# B6TB39 (Fructokinase-2) in Zea mays

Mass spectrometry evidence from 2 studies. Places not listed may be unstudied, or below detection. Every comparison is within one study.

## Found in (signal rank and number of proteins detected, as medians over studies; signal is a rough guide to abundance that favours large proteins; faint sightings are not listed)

- callus: no. 310 of 1400 (1 study)
- root: no. 2700 of 5200 (1 study)

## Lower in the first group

- callus induced in culture from immature zygotic embryos of maize Tuxpeño VS-535 vs immature zygotic embryos of maize Tuxpeño VS-535; callus induced from immature embryo (one month) vs immature embryo: 2.1× (n=3)
- callus induced in culture from mature zygotic embryos of maize Tuxpeño VS-535 vs mature zygotic embryos of maize Tuxpeño VS-535; callus induced from mature embryo (one month) vs mature embryo: 1.6× (n=3)
- mature zygotic embryos of maize Tuxpeño VS-535 vs immature zygotic embryos of maize Tuxpeño VS-535; mature embryo vs immature embryo: 3.1× (n=3)